Title: Anopheles gambiae eIF3-S7, Eukaryotic translation initiation factor 3 subunit D

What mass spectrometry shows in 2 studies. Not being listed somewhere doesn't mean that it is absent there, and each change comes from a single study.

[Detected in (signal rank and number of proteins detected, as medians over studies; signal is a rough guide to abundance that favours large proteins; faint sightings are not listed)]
* salivary gland  rank 340 of 2600 (1 study)
* salivary gland (Anopheles gambiae with Plasmodium berghei)  rank 390 of 3000 (1 study)
* Ag55 cells (Anopheles gambiae with Autographa californica multiple nucleopolyhedrovirus)  rank 490 of 1300 (1 study)